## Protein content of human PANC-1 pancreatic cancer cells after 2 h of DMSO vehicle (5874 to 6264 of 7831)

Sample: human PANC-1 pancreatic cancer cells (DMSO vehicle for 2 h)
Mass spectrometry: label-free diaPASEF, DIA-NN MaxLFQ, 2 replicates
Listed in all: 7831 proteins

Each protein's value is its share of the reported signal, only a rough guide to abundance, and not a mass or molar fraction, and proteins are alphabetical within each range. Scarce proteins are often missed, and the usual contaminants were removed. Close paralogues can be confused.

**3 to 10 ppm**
ABCB10
ABCB8
ACAD10
ACSS2
ADAT2
AGAP3
AGPAT4
AHCYL2
ALKBH4
ANGEL1
ANKIB1
ANKRD40
ANKZF1
AP4B1
AP4E1
APC
APEX2
ARHGAP5
ARL4C
ARMH3
ARRB2
ASB6
ATAD5
ATP11B
ATRIP
B3GNT7
BAK1
BAP1
BBX
BCR
BLTP2
BRCA1
BST2
C18orf21
C2orf69
CACNA2D1
CALCOCO1
CAMKK2
CAPN5
CARNMT1
CCDC126
CCDC174
CCDC186
CCDC8
CCND1
CCNL2
CDC25B
CDC25C
CDC42BPA
CDK17
CDS2
CENATAC
CEP192
CEP44
CEP63
CHD3
CHMP7
CHST3
CHTF8
CIAO3
CLCN3
COA1
CPEB4
CPM
CPTP
CRADD
CRTC3
CSF1
CSNK1G3
CSRP2
CTU1
CUL7
DCLRE1A
DCP2
DENND3
DGUOK
DHTKD1
DIPK2A
DMAC2L
DNA2
DNAAF2
DNAJC14
DNAJC16
DNASE1L1
DNM1
DNM3
DOCK4
DOCK9
DPP7
DSCC1
E2F3
EAF1
EAPP
EEF2K
EFR3A
EIF2AK4
EIF5A2
ELF2
ELL
ENDOG
EPB41
ERBB2
ETS1
EVA1B
F2R
FAAP100
FAM107B
FAM20B
FAM83G
FANCD2
FBXO9
FHOD1
FKRP
FLCN
FLYWCH1
FOXA2
FUT8
FYCO1
FZD7
GARRE1
GAS2L3
GATM
GCAT
GDA
GEMIN7
GLIPR2
GLT8D1
GNPTG
GORASP1
GPRIN1
GPSM1
HAPLN3
HAUS1
HAUS3
HEATR5A
HERC1
HGFAC
HLA-E
HMGN3
HOXB5
HOXB6
HOXC13
HPS3
IFT74
IMPACT
ING3
INPP5A
INTS8
ITFG1
ITGB1BP1
KAT2A
KAT8
KBTBD4
KCNAB2
KCTD14
KDM1B
KDM5B
KDM6A
KHNYN
KIF18B
KIF1C
KLC4
KLHL11
KLHL36
KLHL42
KMT2B
KRIT1
KSR1
LCOR
LDLRAP1
LETMD1
LIAS
LIN37
LIX1L
LLGL1
LLGL2
LMBRD1
LMTK2
LONP2
LPIN2
LPIN3
LRP11
LRRC28
LRRC58
LYST
MAD2L1BP
MAN2C1
MANBA
MAP4K2
MAPK9
MAPRE2
MBLAC2
MCRIP2
MED13
MEST
METTL2A
METTL9
MICU1
MID1IP1
MIEF1
MIER3
MIGA1
MINK1
MIS12
MIS18BP1
MKRN1
MMP14
MON1A
MOSPD2
MTFMT
MTHFSD
MTRES1
MTRF1L
MVB12B
MXRA7
NAB1
NADK
NCOA4
NDUFA11
NEBL
NEK2
NEK3
NEURL4
NFIB
NFIX
NOCT
NQO1
NR2F2
NSD3
NUS1
OGFOD3
OIP5
OMA1
OSBPL2
PAGR1
PALLD
PALM
PBRM1
PCMTD1
PCNT
PCNX3
PDE4DIP
PDE8A
PDK1
PDZD8
PECR
PGS1
PHF21A
PHKG2
PIGU
PIK3CB
PIKFYVE
PINX1
PIP4P2
PITPNC1
PLD1
PLD3
PLEKHA3
PLXND1
PMM1
PNPLA8
POC1A
POGLUT2
POMGNT1
POP5
PPM1E
PPP1R35
PPP6R2
PPT2
PRELID1
PRKAG2
PRKCZ
PRR12
PRR3
PTS
PUSL1
RAB29
RALBP1
RANGRF
RASSF3
RASSF8
RBP1
RBPMS2
RDH10
RFWD3
RGL2
RMI1
RMND1
RNF126
RNF34
RNF41
RREB1
RYBP
SACS
SAMD1
SASS6
SATB2
SBF1
SBF2
SDHAF3
SDHC
SDR39U1
SECISBP2
SEMA3C
SENP5
SETDB1
SH3BP1
SH3RF1
SIGIRR
SIGMAR1
SINHCAF
SLC15A4
SLC25A23
SLC39A11
SLC67A1
SMAD1
SMARCD3
SNCG
SNX18
SNX33
SORBS3
SOX4
SP2
SPA17
SPATA20
SPINDOC
SQLE
SRSF8
SSH1
ST3GAL2
STARD13
STIL
STK17B
STX3
STYX
SUFU
SUPT7L
SYNE3
SZT2
TADA3
TAF4B
TAF5L
TBC1D12
TBC1D20
TDRD3
TDRD7
TFAP2C
TFPI
TGFBRAP1
THAP11
TM7SF2
TMBIM6
TMCO3
TMED1
TMED3
TMEM181
TMEM9B
TMT1B
TMUB2
TNIP1
TNK1
TNRC18
TONSL
TPRN
TRERF1
TRIM11
TRMT2B
TTC38
TULP3
TXNL4A
TXNL4B
UBXN2B
ULK1
UNC119
UNK
UPRT
UVRAG
VAMP4
WDR20
WDR59
WWP2
XYLB
ZBTB10
ZBTB33
ZDHHC17
ZDHHC6
ZFAND5
ZIC2
ZNF384
ZNF507
ZYG11B